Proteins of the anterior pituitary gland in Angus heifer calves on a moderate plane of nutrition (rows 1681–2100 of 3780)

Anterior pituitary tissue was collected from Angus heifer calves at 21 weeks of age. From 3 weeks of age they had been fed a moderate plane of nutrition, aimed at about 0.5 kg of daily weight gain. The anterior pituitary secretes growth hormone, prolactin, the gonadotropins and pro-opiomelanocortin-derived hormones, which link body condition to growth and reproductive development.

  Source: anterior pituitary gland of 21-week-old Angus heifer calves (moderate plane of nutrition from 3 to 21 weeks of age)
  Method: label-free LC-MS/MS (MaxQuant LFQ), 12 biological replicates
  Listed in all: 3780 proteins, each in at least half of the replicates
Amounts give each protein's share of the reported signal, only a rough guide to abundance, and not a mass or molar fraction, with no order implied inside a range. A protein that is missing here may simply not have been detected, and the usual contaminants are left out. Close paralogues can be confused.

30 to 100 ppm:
AP2-associated protein kinase 1 (AAK1) [F1MH24]; Mth938 domain-containing protein (AAMDC) [Q32PA8]; Alanyl-tRNA editing protein Aarsd1 (AARSD1) [Q32LK1]; Active breakpoint cluster region-related protein (ABR) [A6QNS3]; Acyl-coenzyme A thioesterase 9, mitochondrial (ACOT9) [Q3SWX2]; ACP1 protein (ACP1) [A5PK96]; Malonate--CoA ligase ACSF3, mitochondrial (ACSF3) [Q58DN7]; ACTL6A protein (ACTL6A) [A4IFJ8]; Actin-related protein 10 (ACTR10) [Q3ZBD2]; Acireductone dioxygenase (ADI1) [Q3ZBL1]; Uncharacterized protein (AEBP1) [F1N1C7]; AGK protein (AGK) [A6QR07]; Uncharacterized protein (AGO1) [F1MXX2]; Uncharacterized protein (AGPAT3) [G5E5P6]; Adenosylhomocysteinase (AHCYL1) [A6QNP1]; AH receptor-interacting protein (AIP) [Q7YRC1]; Protein AMBP (AMBP) [P00978]; AMPH protein (AMPH) [A5D783]; Uncharacterized protein (ANP32E) [F1MPJ7]; Amine oxidase [copper-containing] 3 (AOC3) [Q9TTK6]; AP-1 complex subunit mu-2 (AP1M2) [Q3SYW1].
AP-2 complex subunit sigma (AP2S1) [Q17QC5]; Apolipoprotein A-II (APOA2) [P81644]; Apolipoprotein E (APOE) [Q03247]; MICOS complex subunit MIC27 (APOL) [Q3SZ27]; Adaptor protein, phosphotyrosine interaction, PH domain and leucine zipper containing 2 (APPL2) [Q1RMW4]; Arfaptin-2 (ARFIP2) [Q3ZCL5]; Rho GTPase-activating protein 36 (ARHGAP36) [A7MB27]; Uncharacterized protein (ARHGEF7) [F1MBM9]; ADP-ribosylation factor-like protein 6 (ARL6) [Q0IIM2]; Actin-related protein 2/3 complex subunit 1B (ARPC1B) [Q58CQ2]; Actin-related protein 2/3 complex subunit 5-like protein (ARPC5L) [Q5E963]; Arsenic (+3 oxidation state) methyltransferase (AS3MT) [Q58DQ0]; Cation-transporting ATPase (ATP13A1) [F1MYA8]; Plasma membrane calcium-transporting ATPase 4 (ATP2B4) [D3K0R6]; ATP synthase F(1) complex subunit delta, mitochondrial (ATP5F1D) [P05630]; V-type proton ATPase subunit F (ATP6V1F) [Q28029]; Probable phospholipid-transporting ATPase IA (ATP8A1) [Q29449]; Phospholipid-transporting ATPase (ATP9A) [E1BN81]; Galactosylgalactosylxylosylprotein 3-beta-glucuronosyltransferase (B3GAT3) [Q3SZB0]; Uncharacterized protein (BAG3) [F1MIU2]; Uncharacterized protein (BAG6) [F1MY28].
BAR/IMD domain-containing adapter protein 2 (BAIAP2) [Q5EAD0]; Uncharacterized protein (BAZ1B) [E1B6X6]; Dehydrogenase/reductase SDR family member 6 (BDH2) [Q3T046]; Uncharacterized protein (BIN1) [E1BNG8]; Uncharacterized protein (BLMH) [E1BL29]; Uncharacterized protein (BOLA2B) [F1MYN0]; Uncharacterized protein (BRD4) [E1BNS3]; Basigin (BSG) [Q3ZBX0]; Complement component 1 Q subcomponent-binding protein, mitochondrial (C1QBP) [Q3T0B6]; Chromosome 10 open reading frame 116 ortholog (C28H10ORF116) [Q2NKR5]; Complement C5a anaphylatoxin (C5) [F1MY85]; Complement component C7 (C7) [Q29RQ1]; Complement component C9 (C9) [Q3MHN2]; Uncharacterized protein (CACNA2D1) [F1N7F9]; Cell adhesion molecule 1 (CADM1) [Q2TBL2]; Uncharacterized protein (CAPN5) [F1MQD1]; Calcyphosin (CAPS) [Q0VCC0]; Calcium regulated heat stable protein 1, 24kDa (CARHSP1) [Q2NKU4]; Carbohydrate kinase-like (CARKL) [Q1JPE3]; CARS protein (CARS) [A4FUC8]; 3-oxoacyl-[acyl-carrier-protein] reductase (CBR4) [A4IFA7].
Cystathionine beta-synthase (CBS) [F1MEW4]; Cell division cycle and apoptosis regulator protein 1 (CCAR1) [E1BJ81]; PAT complex subunit CCDC47 (CCDC47) [Q3ZC50]; Cadherin-13 (CDH13) [Q3B7N0]; Uncharacterized protein (CDV3) [E1BEM3]; Uncharacterized protein (CENPV) [G3N1U1]; Uncharacterized protein (CFI) [F1N4M7]; Chromatin target of PRMT1 protein (CHTOP) [Q3SYW9]; Anamorsin (CIAPIN1) [Q5EAC7]; Cold inducible RNA binding protein (CIRBP) [Q3SZN4]; Tetranectin (CLEC3B) [Q2KIS7]; ATP-dependent Clp protease proteolytic subunit, mitochondrial (CLPP) [Q2KHU4]; CLYBL protein (CLYBL) [A6QL68]; CCHC-type zinc finger nucleic acid binding protein (CNBP) [Q3T0Q6]; Uncharacterized protein (CNOT1) [F1MHU9]; Protein canopy homolog 3 (CNPY3) [Q0P5N1]; Protein canopy homolog 4 (CNPY4) [Q3SWX1]; Uncharacterized protein (CNTFR) [F1MLR4]; Uncharacterized protein (COG3) [E1BGA6]; Conserved oligomeric Golgi complex subunit 5 (COG5) [G3N173]; Conserved oligomeric Golgi complex subunit 7 (COG7) [A2VDR8].
Uncharacterized protein (COL15A1) [F1MUC5]; Collagen alpha-4(IV) chain (COL4A4) [Q29442]; Coronin (CORO1C) [A2VDN8]; Coactosin-like protein (COTL1) [Q2HJ57]; Cytochrome c oxidase subunit 7A2-like, mitochondrial (COX7A2L) [Q3T061]; Uncharacterized protein (CPOX) [E1BKY9]; Cellular retinoic acid-binding protein 1 (CRABP1) [P62964]; Cysteine-rich protein 1 (CRIP1) [Q56K04]; Uncharacterized protein (CSAD) [E1BP41]; Uncharacterized protein (CTAGE5) [F1MDR5]; Cathepsin L2 (CTSV/CTSL) [Q5E998]; Cathepsin Z (CTSZ) [P05689]; CUGBP1 protein (CUGBP1) [A7MB95]; Uncharacterized protein (CUL1) [F1MYD0]; Uncharacterized protein (CUL5) [F1N7B5]; Cytochrome P450 20A1 (CYP20A1) [Q5E980]; Death-associated protein 1 (DAP) [Q5EAE6]; Uncharacterized protein (DAZAP1) [E1BAK6]; Drebrin 1 (DBN1) [Q1RMT6]; DCLK1 protein (DCLK1) [A8E644]; Dynactin subunit 3 (DCTN3) [Q0P5A1].
DDRGK domain-containing protein 1 (DDRGK1) [Q1LZB0]; DDX23 protein (DDX23) [A6QLB2]; Uncharacterized protein (DDX42) [E1BJD2]; RNA helicase (DDX58) [F1MKU1]; Uncharacterized protein (DECR1) [F1N5J8]; Density-regulated protein (DENR) [Q2HJ47]; Dehydrogenase/reductase (SDR family) member 7 (DHRS7) [Q24K14]; ATP-dependent RNA helicase DHX30 (DHX30) [Q2NKY8]; Diablo homolog (Drosophila) (DIABLO) [Q2NL36]; DIRAS family, GTP-binding RAS-like 3 (DIRAS3) [Q3ZBQ6]; DnaJ homolog subfamily B member 11 (DNAJB11) [Q3ZBA6]; Uncharacterized protein (DNAJC13) [F1MDR7]; Deoxyribonuclease-2-alpha (DNASE2) [P56541]; 2-deoxynucleoside 5-phosphate N-hydrolase 1 (DNPH1) [E1BM28]; Uncharacterized protein (ECH1) [F6PRB5]; 3,2-trans-enoyl-CoA isomerase, mitochondrial (ECI1) [F1MTT7]; Endothelial differentiation-related factor 1 (EDF1) [Q3T0V7]; Eukaryotic translation elongation factor 1 epsilon 1 (EEF1E1) [Q3SZ15]; EF-hand domain-containing protein D2 (EFHD2) [A5D7A0]; Eukaryotic translation initiation factor 3 subunit K (EIF3K) [Q3T0V3]; Eukaryotic translation initiation factor 4E (EIF4E) [Q9N0T5].
Uncharacterized protein (EIF5) [F1N0F7]; Elongator complex protein 3 (ELP3) [Q2KJ61]; Enolase-phosphatase E1 (ENOPH1) [Q0VD27]; Alpha-endosulfine (ENSA) [P68210]; Protein 4.1 (EPB41) [Q9N179]; EPS15L1 protein (EPS15L1) [A7MB30]; EXOC4 protein (EXOC4) [A6QLD1]; Uncharacterized protein (F1MLW8); Uncharacterized protein (F6QB05); FAS-associated factor 2 (FAF2) [Q2HJD0]; WASH complex subunit 2A (FAM21A) [F1MTG3]; Protein FAM3C (FAM3C) [A5PKI3]; Uncharacterized protein (FCHSD1) [F1N0W1]; Fetuin-B (FETUB) [Q58D62]; Four and a half LIM domains protein 2 (FHL2) [Q2KI95]; Mitochondrial fission 1 protein (FIS1) [Q3T0I5]; Peptidylprolyl isomerase (FKBP15) [F1MNV8]; Fructosamine 3 kinase related protein (FN3KRP) [Q0P592]; Uncharacterized protein (FOLH1) [F1MUP1]; Tissue alpha-L-fucosidase (FUCA1) [Q2KIM0]; Uncharacterized protein (FXR2) [E1B9L5].
Uncharacterized protein (G5E6Q3); Uncharacterized protein (GALK2) [F1MFK7]; Polypeptide N-acetylgalactosaminyltransferase (GALNT2) [E1BB48]; Guanidinoacetate N-methyltransferase (GAMT) [Q2TBQ3]; 2-amino-3-ketobutyrate coenzyme A ligase, mitochondrial (GCAT) [Q0P5L8]; Glutamate--cysteine ligase regulatory subunit (GCLM) [Q2T9Y6]; Uncharacterized protein (GIT1) [F1MBG6]; Uncharacterized protein (GLS) [F1MM79]; Glycosyltransferase 8 domain-containing protein 1 (GLT8D1) [Q5E9E7]; Uncharacterized protein (GNA13) [G5E6P3]; Guanine nucleotide-binding protein G(I)/G(S)/G(O) subunit gamma-5 (GNG5) [P63217]; Glucosamine-phosphate N-acetyltransferase 1 (GNPNAT1) [Q08DV2]; Protein GOLM2 (GOLM2) [A2VE10]; Golgi SNAP receptor complex member 1 (GOSR1) [Q2TBU3]; Uncharacterized protein (GOSR2) [F1N652]; Phospholipid hydroperoxide glutathione peroxidase (GPX4) [Q9N2J2]; Uncharacterized protein (GRIPAP1) [E1BPP9]; GrpE protein homolog 1, mitochondrial (GRPEL1) [Q3SZC1]; Glutathione synthetase (GSS) [Q5EAC2]; Glutathione S-transferase theta-1 (GSTT1) [Q2NL00]; Uncharacterized protein (GSTZ1) [F6RQK3].
Haloacid dehalogenase-like hydrolase domain-containing protein 3 (HDHD3) [Q5E9D6]; Uncharacterized protein (HEBP2) [E1BFP1]; Beta-hexosaminidase subunit alpha (HEXA) [Q0V8R6]; Hydroxymethylglutaryl-CoA lyase, mitochondrial (HMGCL) [Q29448]; High mobility group nucleosome-binding domain-containing protein 4 (HMGN4) [Q2YDK4]; Heterogeneous nuclear ribonucleoprotein H2 (HNRNPH2) [Q3SZF3]; Uncharacterized protein (HNRNPLL) [F1N7G0]; Protein Hook homolog 3 (HOOK3) [E1B7Q0]; Hydroxysteroid (17-beta) dehydrogenase 11 (HSD17B11) [Q2KIS5]; Hydroxysteroid dehydrogenase-like protein 2 (HSDL2) [A4FUZ6]; Uncharacterized protein (HSPA12A) [F1MJ70]; Uncharacterized protein (IDS) [F1N2D5]; Uncharacterized protein (IDUA) [E1BDR2]; IGBP1 protein (IGBP1) [A7YY24]; Elongator complex protein 1 (IKBKAP) [E1BBQ3]; Uncharacterized protein (IPO7) [E1BGE5]; Uncharacterized protein (IRF2BPL) [F1N3F2]; Uncharacterized protein (ITGA1) [F1MMN6]; Integrin alpha-3 (ITGA3) [F1MMS9]; Inter-alpha-trypsin inhibitor heavy chain H5 (ITIH5) [A2VE29]; Uncharacterized protein (ITSN1) [G3N0W1].
Uncharacterized protein (KIF13B) [E1BGB0]; KLC1 protein (KLC1) [A6H7H2]; Kinesin light chain 4 (KLC4) [Q2HJJ0]; Uncharacterized protein (KRAS) [E1BMX0]; LBR protein (LBR) [A6QQV8]; Galectin (LGALS3) [A6QLZ0]; Galectin-9 (LGALS9) [Q3MHZ8]; Legumain (LGMN) [Q95M12]; Lipase maturation factor 2 (LMF2) [A1L504]; Aminopeptidase (LNPEP) [F1N1Q8]; Uncharacterized protein (LNPK) [F6RBJ1]; Hypoxanthine phosphoribosyltransferase (LOC510369) [G3N0T0]; Uncharacterized protein (LOC515570) [F1MF76]; Complement component 4A (LOC617696) [E1BH06]; Leucine-rich alpha-2-glycoprotein 1 (LRG1) [Q2KIF2]; Uncharacterized protein (LRPAP1) [F6RBT3]; U6 snRNA-associated Sm-like protein LSm3 (LSM3) [Q32PE9]; U6 snRNA-associated Sm-like protein LSm4 (LSM4) [Q3ZBK6]; palmitoyl-protein hydrolase (LYPLA2) [E1BIB8]; Alpha-mannosidase (MAN2C1) [F1MWT0]; Amine oxidase [flavin-containing] B (MAOB) [P56560].
MAP2K4 protein (MAP2K4) [A5PJP8]; Microtubule-associated protein tau (MAPT) [P29172]; MARCKS-related protein (MARCKSL1) [Q0VBZ9]; Methionine adenosyltransferase 2 subunit beta (MAT2B) [Q29RI9]; Uncharacterized protein (MATN2) [F1MHR8]; Uncharacterized protein (MBNL1) [G3X6F9]; Methionine aminopeptidase 2 (METAP2) [Q3ZC89]; Microfibril-associated glycoprotein 4 (MFAP4) [P55918]; LIM and senescent cell antigen-like-containing domain protein (MGC142792) [A4FV50]; Protein O-GlcNAcase (MGEA5) [E1BQ16]; Migration and invasion enhancer 1 (MIEN1) [Q148C8]; Sulfurtransferase (MPST) [Q3MHG3]; Metastasis associated 1 family, member 2 (MTA2) [Q1RMW3]; Uncharacterized protein (MTOR) [E1BFB4]; c-Myc-binding protein (MYCBP) [Q2TBP7]; Uncharacterized protein (MYO18A) [E1BKQ6]; Unconventional myosin-Id (MYO1D) [Q17R14]; Uncharacterized protein (NAA15) [F1N4V5]; Alpha-N-acetylgalactosaminidase (NAGA) [Q58DH9]; Uncharacterized protein (NAMPT) [F1MJ80]; Nucleosome assembly protein 1-like 1 (NAP1L1) [A6H767].
Uncharacterized protein (NCBP1) [E1BMM0]; Uncharacterized protein (NCKAP1) [F1MPZ9]; Nicalin (NCLN) [Q1LZC3]; Uncharacterized protein (NCOA5) [F1MM36]; Protein NDRG3 (NDRG3) [A7MB28]; NADH dehydrogenase [ubiquinone] 1 alpha subcomplex subunit 2 (NDUFA2) [Q02370]; NADH dehydrogenase [ubiquinone] 1 alpha subcomplex subunit 7 (NDUFA7) [Q05752]; NADH dehydrogenase [ubiquinone] 1 beta subcomplex subunit 4 (NDUFB4) [P48305]; NADH dehydrogenase [ubiquinone] 1 beta subcomplex subunit 8, mitochondrial (NDUFB8) [Q02372]; NADH dehydrogenase [ubiquinone] 1 subunit C2 (NDUFC2) [Q02827]; NADH dehydrogenase [ubiquinone] iron-sulfur protein 8, mitochondrial (NDUFS8) [P42028]; Adaptin ear-binding coat-associated protein 1 (NECAP1) [Q3T093]; Uncharacterized protein (NFASC) [G3MYY6]; Nuclear factor 1 (NFIC) [Q29RP7]; NFU1 iron-sulfur cluster scaffold homolog (S. cerevisiae) (NFU1) [Q2KJF3]; NIF3-like protein 1 (NIF3L1) [Q05B89]; Uncharacterized protein (NPDC1) [G3MY47]; Uncharacterized protein (NSUN2) [F1MK61]; U8 snoRNA-decapping enzyme (NUDT16) [A1A4Q9]; Uncharacterized protein (NUP133) [F1MM55]; Uncharacterized protein (NUP153) [E1BIX5].
Uncharacterized protein (NUP214) [F1MH31]; Optineurin (OPTN) [Q3ZC32]; Oxysterol-binding protein (OSBPL8) [E1BA05]; tRNA N6-adenosine threonylcarbamoyltransferase (OSGEP) [Q0VCI1]; BOLA class I histocompatibility antigen, alpha chain BL3-6 (P13752); Prolyl 4-hydroxylase subunit alpha-1 (P4HA1) [Q1RMU3]; Uncharacterized protein (PAPLN) [F1MCY5]; Uncharacterized protein (PARVA) [F6QTA8]; Proliferating cell nuclear antigen (PCNA) [Q3ZBW4]; PEST proteolytic signal-containing nuclear protein (PCNP) [Q32PF3]; Programmed cell death 10 (PDCD10) [Q0VCQ6]; PDK3 protein (PDK3) [A6QLG3]; [Pyruvate dehydrogenase [acetyl-transferring]]-phosphatase 1, mitochondrial (PDP1) [P35816]; Pyridoxal-dependent decarboxylase domain-containing protein 1 (PDXDC1) [A7MBC2]; Chronophin (PDXP) [Q3ZBF9]; Uncharacterized protein (PEG10) [F1MTJ4]; Paternally-expressed gene 3 protein (PEG3) [Q6H236]; Uncharacterized protein (PEPD) [F6Q234]; Prefoldin subunit 2 (PFDN2) [A1A4P5]; Uncharacterized protein (PGAM5) [E1BIE7]; PGM2L1 protein (PGM2L1) [A5PKH8].
Peptidyl-prolyl cis-trans isomerase NIMA-interacting 1 (PIN1) [Q5BIN5]; Uncharacterized protein (PITRM1) [F1MFA3]; Mitochondrial-processing peptidase subunit alpha (PMPCA) [Q0P5M8]; Pyridoxine-5'-phosphate oxidase (PNPO) [Q5E9K3]; POFUT1 protein (pofut1) [Q7YRE6]; Polymerase (DNA-directed), delta interacting protein 3 (POLDIP3) [A7YW33]; Peptidyl-prolyl cis-trans isomerase H (PPIH) [Q0P5D0]; Protein phosphatase 1B (PPM1B) [O62830]; Protein phosphatase 1G (PPM1G) [P79126]; PRA1 family protein 2 (PRAF2) [Q2KHX3]; 5'-AMP-activated protein kinase subunit gamma-1 (PRKAG1) [P58108]; cAMP-dependent protein kinase type II-beta regulatory subunit (PRKAR2B) [P31322]; Protein arginine N-methyltransferase 5 (PRMT5) [A7YW45]; Major prion protein (PRNP) [P10279]; Serine/threonine-protein kinase PRP4 homolog (PRP4K) [Q08DZ2]; U4/U6 small nuclear ribonucleoprotein Prp4 (PRPF4) [Q3MHE2]; Uncharacterized protein (PRPF40A) [G3MXT3]; 26S proteasome non-ATPase regulatory subunit 9 (PSMD9) [Q3SZ19]; Proteasome inhibitor PI31 subunit (PSMF1) [Q3SX30]; Uncharacterized protein (PTBP3) [F1MPG6]; Prostaglandin E synthase 2 (PTGES2) [Q66LN0].
Prostacyclin synthase (PTGIS) [Q29626]; Prothymosin alpha (PTMA) [P01252]; Tyrosine-protein phosphatase non-receptor type (PTPN6) [A5D980]; Uncharacterized protein (PTPN9) [F1N6W1]; Partner of Y14 and mago (PYM1) [A6QPH1]; Protein HP-25 homolog 1 (Q2KIX7); Glutaminyl-peptide cyclotransferase (QPCT) [Q0P598]; Sulfhydryl oxidase (QSOX1) [F1MM32]; Ras-related protein Rab-18 (RAB18) [Q0IIG8]; Ras-related protein Rab-3C (RAB3C) [P10949]; Double-strand-break repair protein rad21 homolog (RAD21) [Q3SWX9]; mRNA export factor (RAE1) [Q5E9A4]; Uncharacterized protein (RALGAPB) [F1MCG4]; RAN binding protein 3 (RANBP3) [Q24K04]; Uncharacterized protein (RANGAP1) [F1MFD5]; Rap1 GTPase-GDP dissociation stimulator 1 (RAP1GDS1) [Q04173]; Uncharacterized protein (RBM10) [F1MFZ9]; RCC1 protein (RCC1) [A7Z018]; RCC2 protein (RCC2) [A6QL85]; Ras homolog gene family, member G (Rho G) (RHOG) [Q1RMI2]; E3 ubiquitin-protein ligase RNF114 (RNF114) [Q4U5R4].
mRNA cap guanine-N7 methyltransferase (RNMT) [F1MHQ5]; RNA-binding protein with serine-rich domain 1 (RNPS1) [A6QR16]; Rho-associated protein kinase 2 (ROCK2) [Q28021]; Large ribosomal subunit protein eL42 (RPL36A) [Q3SZ59]; Ribosomal protein S6 kinase (RPS6KA1) [A4IFF4]; Ras-related GTP binding C (RRAGC) [Q0VD29]; Uncharacterized protein (RUFY3) [E1BNY5]; Protein S100-A2 (S100A2) [P10462]; Histone deacetylase complex subunit SAP18 (SAP18) [Q3T022]; Small COPII coat GTPase SAR1B (SAR1B) [Q3T0T7]; Secretory carrier-associated membrane protein (SCAMP1) [Q3T0D2]; Secretory carrier-associated membrane protein (SCAMP2) [A6QR35]; N-terminal kinase-like protein (SCYL1) [A6QLH6]; Syndecan binding protein (Syntenin) (SDCBP) [Q3SZA6]; SDPR protein (SDPR) [Q17QZ6]; Epimerase family protein SDR39U1 (SDR39U1) [Q17QH8]; Uncharacterized protein (SEC24B) [E1BPR4]; Uncharacterized protein (SEC63) [E1B7B1]; Nucleoporin SEH1 (SEH1L) [A7YY75]; Selenoprotein F (SELENOF) [A8YXY3]; SERPINB5 protein (SERPINB5) [A4FV69].
Splicing factor 3A subunit 2 (SF3A2) [A5PJN8]; SFRS9 protein (SFRS9) [A4FUC6]; Adapter SH3BGRL (SH3BGRL) [Q58DU7]; Endophilin-B1 (SH3GLB1) [Q32LM0]; Uncharacterized protein (SHTN1) [F1MUA7]; Uncharacterized protein (SLC25A10) [H9KUU7]; Uncharacterized protein (SLK) [G3X696]; Uncharacterized protein (SLTM) [E1BLT2]; SMARCE1 protein (SMARCE1) [A5PKF6]; Synaptosomal-associated protein 25 (SNAP25) [Q17QQ3]; Gamma-synuclein (SNCG) [Q9NZ50]; U1 small nuclear ribonucleoprotein A (SNRPA) [Q2KIR1]; U1 small nuclear ribonucleoprotein C (SNRPC) [Q32PA0]; Small nuclear ribonucleoprotein E (SNRPE) [A4FUI2]; Small nuclear ribonucleoprotein F (SNRPF) [Q3T0Z8]; Sorting nexin-3 (SNX3) [Q1RMH8]; Uncharacterized protein (SNX6) [F1MHJ5]; Sorting nexin (SNX9) [F1N6W6]; Uncharacterized protein (SON) [F1MYN8]; Sorbitol dehydrogenase (SORD) [Q58D31]; SPARC (SPARC) [P13213].
Signal peptidase complex subunit 1 (SPCS1) [Q3T134]; Sepiapterin reductase (SPR) [Q17QK8]; SPRY domain containing 4 (SPRYD4) [Q0P5G9]; SPRY domain-containing protein 7 (SPRYD7) [Q2T9X3]; Uncharacterized protein (SRRM1) [E1BP16]; Signal transducing adaptor molecule (SH3 domain and ITAM motif) 1 (STAM) [Q08DL9]; Uncharacterized protein (STK24) [F1N5S6]; Stomatin-like protein 2, mitochondrial (STOML2) [Q32LL2]; Spermatid perinuclear RNA-binding protein (STRBP) [Q08E27]; STX12 protein (STX12) [A7MAZ2]; Uncharacterized protein (SUGP2) [E1BE55]; Uncharacterized protein (SUPT16H) [E1BNP8]; Transcription elongation factor SPT5 (SUPT5H) [E1BC98]; Synaptojanin-1 (SYNJ1) [O18964]; Uncharacterized protein (SYNPO) [E1BA93]; Tubulin-folding cofactor B (TBCB) [Q5E951]; Tubulin-specific chaperone D (TBCD) [Q28205]; Very-long-chain enoyl-CoA reductase (TECR) [Q3ZCD7]; Transcription factor A, mitochondrial (TFAM) [Q0II87]; Thrombospondin-1 (THBS1) [Q28178]; THEM2 protein (THEM2) [A6QQ83].
THUMP domain-containing protein 1 (THUMPD1) [Q24K03]; Mitochondrial import inner membrane translocase subunit TIM44 (TIMM44) [E1B844]; Mitochondrial import inner membrane translocase subunit TIM50 (TIMM50) [Q3SZB3]; Uncharacterized protein (TJP2) [F1MBN2]; Uncharacterized protein (TLN2) [F1MQI1]; Transmembrane protein 109 (TMEM109) [Q29RH9]; Thioredoxin-related transmembrane protein 1 (TMX1) [Q0Z7W6]; Uncharacterized protein (TNPO2) [Q2KI57]; Mitochondrial import receptor subunit TOM40 homolog (TOMM40) [Q1LZB5]; Tripeptidyl-peptidase 2 (TPP2) [A5PK39]; Uncharacterized protein (TPRKB) [E1BN75]; Heat shock protein 75 kDa, mitochondrial (TRAP1) [Q2TBI4]; Tripartite motif-containing protein 2 (TRIM2) [A4IF63]; Thyroid hormone receptor interactor 11 (TRIP11) [F1N4N1]; Multifunctional methyltransferase subunit TRM112-like protein (TRMT112) [Q2KIA2]; tRNA nucleotidyl transferase, CCA-adding, 1 (TRNT1) [Q1RML6]; RNA-binding protein RO60 (TROVE2) [F1MIZ7]; Uncharacterized protein (TSTD1) [F1MW03]; Uncharacterized protein (TWF2) [F1MG94]; Thioredoxin, mitochondrial (TXN2) [Q95108]; Uncharacterized protein (TXNDC17) [F1MHF7].
Uncharacterized protein (U2SURP) [F1MHP1]; Ubiquitin-conjugating enzyme E2 K (UBE2K) [P61085]; UBX domain-containing protein 4 (UBXN4) [Q3ZBU9]; Uridine-cytidine kinase (UCKL1) [E1BP85]; UNC45A protein (UNC45A) [A5PKJ5]; Cytochrome b-c1 complex subunit 8 (UQCRQ) [P13271]; Uroporphyrinogen decarboxylase (UROD) [E1BEX4]; Ubiquitin specific peptidase 8 (USP8) [Q0IIM6]; Vasodilator-stimulated phosphoprotein (VASP) [Q2TA49]; Uncharacterized protein (VPS26B) [E1BMM4]; Uncharacterized protein (WASHC4) [G5E600]; WD repeat and FYVE domain-containing protein 1 (WDFY1) [Q2KIY3]; WD repeat-containing protein 5 (WDR5) [Q2KIG2]; Uncharacterized protein (WDR7) [E1BEC1]; Uncharacterized protein (XPC) [E1BDJ1]; Uncharacterized protein (YLPM1) [E1BGC5]; Uncharacterized protein (YTHDF3) [E1BH80]; Uncharacterized protein (ZBTB20) [F1MDT4]; Uncharacterized protein (ZNF638) [E1BJV5]; Zinc finger Ran-binding domain-containing protein 2 (ZRANB2) [A7YWH2]; Zyxin (ZYX) [Q08DQ6].